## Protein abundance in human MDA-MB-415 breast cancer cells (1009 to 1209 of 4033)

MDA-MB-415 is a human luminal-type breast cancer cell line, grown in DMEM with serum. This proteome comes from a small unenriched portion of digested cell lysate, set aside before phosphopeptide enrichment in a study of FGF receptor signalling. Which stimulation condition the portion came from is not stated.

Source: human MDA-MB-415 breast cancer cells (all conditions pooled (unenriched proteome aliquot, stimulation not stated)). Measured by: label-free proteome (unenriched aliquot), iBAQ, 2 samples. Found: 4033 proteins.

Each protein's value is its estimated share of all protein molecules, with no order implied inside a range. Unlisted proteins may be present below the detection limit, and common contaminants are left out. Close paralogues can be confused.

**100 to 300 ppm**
Gene name,Protein
ABCF1,ATP-binding cassette sub-family F member 1
ABHD10,"Palmitoyl-protein thioesterase ABHD10, mitochondrial"
ACADSB,"Short/branched chain specific acyl-CoA dehydrogenase, mitochondrial"
ACOT1/ACOT2,Acyl-coenzyme A thioesterase 1
ACP1,Low molecular weight phosphotyrosine protein phosphatase
ADH5,Alcohol dehydrogenase class-3
ADK,Adenosine kinase
ADSL,Adenylosuccinate lyase
ADSS2,Adenylosuccinate synthetase isozyme 2
AGK,"Acylglycerol kinase, mitochondrial"
ANXA5,Annexin A5
AP2A1,AP-2 complex subunit alpha-1
AP3B1,AP-3 complex subunit beta-1
APOO,MICOS complex subunit MIC26
ARPC5L,Actin-related protein 2/3 complex subunit 5-like protein
ATG3,Ubiquitin-like-conjugating enzyme ATG3
ATOX1,Copper transport protein ATOX1
ATP2A2,Sarcoplasmic/endoplasmic reticulum calcium ATPase 2
ATPAF1,ATP synthase mitochondrial F1 complex assembly factor 1
BCAT2,"Branched-chain-amino-acid aminotransferase, mitochondrial"
BPNT1,"3'(2'),5'-bisphosphate nucleotidase 1"
BZW1,eIF5-mimic protein 2
CARM1,Histone-arginine methyltransferase CARM1
CCAR2,Cell cycle and apoptosis regulator protein 2
CDH1,Cadherin-1
CERS2,Ceramide synthase 2
CHMP2A,Charged multivesicular body protein 2a
CKS2,Cyclin-dependent kinases regulatory subunit 2
CLPTM1L,Lipid scramblase CLPTM1L
CLTA,Clathrin light chain A
CNN3,Calponin-3
COMMD3,COMM domain-containing protein 3
COX5B,"Cytochrome c oxidase subunit 5B, mitochondrial"
CSDE1,Cold shock domain-containing protein E1
CSK,Tyrosine-protein kinase CSK
CSTF1,Cleavage stimulation factor subunit 1
CTBP2,C-terminal-binding protein 2
CTNNB1,Catenin beta-1
CTNNBL1,Beta-catenin-like protein 1
CTPS1,CTP synthase 1
CTSC,Dipeptidyl peptidase 1
DARS2,"Aspartate--tRNA ligase, mitochondrial"
DDAH1,"N(G),N(G)-dimethylarginine dimethylaminohydrolase 1"
DECR1,"2,4-dienoyl-CoA reductase [(3E)-enoyl-CoA-producing], mitochondrial"
DIAPH1,Protein diaphanous homolog 1
DLAT,"Dihydrolipoyllysine-residue acetyltransferase component of pyruvate dehydrogenase complex, mitochondrial"
DPM1,Dolichol-phosphate mannosyltransferase subunit 1
DPP3,Dipeptidyl peptidase 3
DPY30,Protein dpy-30 homolog
DRG1,Developmentally-regulated GTP-binding protein 1
DUT,"Deoxyuridine 5'-triphosphate nucleotidohydrolase, mitochondrial"
EHD4,EH domain-containing protein 4
EIF1AX/EIF1AY,"Eukaryotic translation initiation factor 1A, X-chromosomal"
EIF3D,Eukaryotic translation initiation factor 3 subunit D
EIF3G,Eukaryotic translation initiation factor 3 subunit G
EIF3H,Eukaryotic translation initiation factor 3 subunit H
ESD,S-formylglutathione hydrolase
FAM114A1,Protein NOXP20
FARSA,Phenylalanine--tRNA ligase alpha subunit
FIS1,Mitochondrial fission 1 protein
FKBP10,Peptidyl-prolyl cis-trans isomerase FKBP10
GALE,UDP-glucose 4-epimerase
GALNT2,Polypeptide N-acetylgalactosaminyltransferase 2
GFM1,"Elongation factor G, mitochondrial"
GLOD4,Glyoxalase domain-containing protein 4
GNL1,Guanine nucleotide-binding protein-like 1
H1-0,Histone H1.0
H1-10,Histone H1.10
H1-3,Histone H1.3
HEBP1,Heme-binding protein 1
HNRNPDL,Heterogeneous nuclear ribonucleoprotein D-like
HSPBP1,Hsp70-binding protein 1
IDUA,Alpha-L-iduronidase
IFT25,Intraflagellar transport protein 25 homolog
IFT27,Intraflagellar transport protein 27 homolog
IGF2BP1,Insulin-like growth factor 2 mRNA-binding protein 1
INPP4B,Inositol polyphosphate 4-phosphatase type II
ITGA6,Integrin alpha-6
ITGAV,Integrin alpha-V
ITPA,Inosine triphosphate pyrophosphatase
IVD,"Isovaleryl-CoA dehydrogenase, mitochondrial"
KEAP1,Kelch-like ECH-associated protein 1
LIN7C,Protein lin-7 homolog C
LONP1,"Lon protease homolog, mitochondrial"
LYPLAL1,Lysophospholipase-like protein 1
MAPK1,Mitogen-activated protein kinase 1
MAT2B,Methionine adenosyltransferase 2 subunit beta
MCCC2,"Methylcrotonoyl-CoA carboxylase beta chain, mitochondrial"
MCM3,DNA replication licensing factor MCM3
MEMO1,Protein MEMO1
MGMT,Methylated-DNA--protein-cysteine methyltransferase
MGST1,Microsomal glutathione S-transferase 1
MMGT1,ER membrane protein complex subunit 5
MOGS,Mannosyl-oligosaccharide glucosidase
MPST,3-mercaptopyruvate sulfurtransferase
MRI1,Methylthioribose-1-phosphate isomerase
MRPL43,Large ribosomal subunit protein mL43
MRPS23,Small ribosomal subunit protein mS23
MRPS34,Small ribosomal subunit protein mS34
MSN,Moesin
MTAP,S-methyl-5'-thioadenosine phosphorylase
MYADM,Myeloid-associated differentiation marker
MYG1,MYG1 exonuclease
MYO1C,Unconventional myosin-Ic
NDRG1,Protein NDRG1
NDUFA13,NADH dehydrogenase [ubiquinone] 1 alpha subcomplex subunit 13
NDUFA5,NADH dehydrogenase [ubiquinone] 1 alpha subcomplex subunit 5
NDUFB1,NADH dehydrogenase [ubiquinone] 1 beta subcomplex subunit 1
NDUFS2,"NADH dehydrogenase [ubiquinone] iron-sulfur protein 2, mitochondrial"
NDUFS3,"NADH dehydrogenase [ubiquinone] iron-sulfur protein 3, mitochondrial"
NDUFS8,"NADH dehydrogenase [ubiquinone] iron-sulfur protein 8, mitochondrial"
NIF3L1,NIF3-like protein 1
NIPSNAP3A,Protein NipSnap homolog 3A
NIT2,Omega-amidase NIT2
NLN,"Neurolysin, mitochondrial"
NOMO2/NOMO3/NOMO1,BOS complex subunit NOMO2
NSF,Vesicle-fusing ATPase
NSFL1C,NSFL1 cofactor p47
NSUN2,RNA cytosine C(5)-methyltransferase NSUN2
NUCB1,Nucleobindin-1
OAS3,2'-5'-oligoadenylate synthase 3
OXSR1,Serine/threonine-protein kinase OSR1
PAPSS2,Bifunctional 3'-phosphoadenosine 5'-phosphosulfate synthase 2
PBDC1,Protein PBDC1
PDCD4,Programmed cell death protein 4
PDLIM1,PDZ and LIM domain protein 1
PDXDC1,Pyridoxal-dependent decarboxylase domain-containing protein 1
PFKM,"ATP-dependent 6-phosphofructokinase, muscle type"
PGM2,Phosphopentomutase
PGM3,Phosphoacetylglucosamine mutase
PGP,Glycerol-3-phosphate phosphatase
PGRMC2,Membrane-associated progesterone receptor component 2
PITHD1,PITH domain-containing protein 1
PITPNB,Phosphatidylinositol transfer protein beta isoform
PITRM1,"Presequence protease, mitochondrial"
POR,NADPH--cytochrome P450 reductase
PPCS,Phosphopantothenate--cysteine ligase
PPIL1,Peptidyl-prolyl cis-trans isomerase-like 1
PPME1,Protein phosphatase methylesterase 1
PRKACA/PRKACB,cAMP-dependent protein kinase catalytic subunit alpha
PSMC1,26S proteasome regulatory subunit 4
PSMC2,26S proteasome regulatory subunit 7
PSMC4,26S proteasome regulatory subunit 6B
PSMD9,26S proteasome non-ATPase regulatory subunit 9
PSMG3,Proteasome assembly chaperone 3
PSPC1,Paraspeckle component 1
RAB1A,Ras-related protein Rab-1A
RBM14,RNA-binding protein 14
RHOA,Transforming protein RhoA
RNH1,Ribonuclease inhibitor
RNPS1,RNA-binding protein with serine-rich domain 1
RPA1,Replication protein A 70 kDa DNA-binding subunit
RPL29,Large ribosomal subunit protein eL29
RPRD1B,Regulation of nuclear pre-mRNA domain-containing protein 1B
RPS5,Small ribosomal subunit protein uS7
SAE1,SUMO-activating enzyme subunit 1
SBDS,Ribosome maturation protein SBDS
SCAMP3,Secretory carrier-associated membrane protein 3
SCRN1,Secernin-1
SDHA,"Succinate dehydrogenase [ubiquinone] flavoprotein subunit, mitochondrial"
SEC31A,Protein transport protein Sec31A
SF3A1,Splicing factor 3A subunit 1
SF3A2,Splicing factor 3A subunit 2
SF3B2,Splicing factor 3B subunit 2
SH3GLB2,Endophilin-B2
SMAP1,Stromal membrane-associated protein 1
SNRNP70,U1 small nuclear ribonucleoprotein 70 kDa
SNX3,Sorting nexin-3
SNX5,Sorting nexin-5
SPARC,SPARC
SPTAN1,"Spectrin alpha chain, non-erythrocytic 1"
SRI,Sorcin
SRSF11,Serine/arginine-rich splicing factor 11
SRSF5,Serine/arginine-rich splicing factor 5
SSH3,Protein phosphatase Slingshot homolog 3
STK24,Serine/threonine-protein kinase 24
STT3A,Dolichyl-diphosphooligosaccharide--protein glycosyltransferase subunit STT3A
STUB1,E3 ubiquitin-protein ligase CHIP
SUGT1,Protein SGT1 homolog
SULT1A4/SULT1A3,Sulfotransferase 1A4
SYNJ2BP,Synaptojanin-2-binding protein
TMEM109,Voltage-gated monoatomic cation channel TMEM109
TMEM205,Transmembrane protein 205
TMEM43,Transmembrane protein 43
TNPO1,Transportin-1
TOMM22,Mitochondrial import receptor subunit TOM22 homolog
TOMM7,Mitochondrial import receptor subunit TOM7 homolog
TRA2B,Transformer-2 protein homolog beta
TTC9C,Tetratricopeptide repeat protein 9C
UBA2,SUMO-activating enzyme subunit 2
UBE2A,Ubiquitin-conjugating enzyme E2 A
UBE2H,Ubiquitin-conjugating enzyme E2 H
UBXN1,UBX domain-containing protein 1
UBXN4,UBX domain-containing protein 4
UCHL5,Ubiquitin carboxyl-terminal hydrolase isozyme L5
UGGT1,UDP-glucose:glycoprotein glucosyltransferase 1
UMPS,Uridine 5'-monophosphate synthase
UPF1,Regulator of nonsense transcripts 1
USP7,Ubiquitin carboxyl-terminal hydrolase 7
VTA1,Vacuolar protein sorting-associated protein VTA1 homolog
ZMPSTE24,CAAX prenyl protease 1 homolog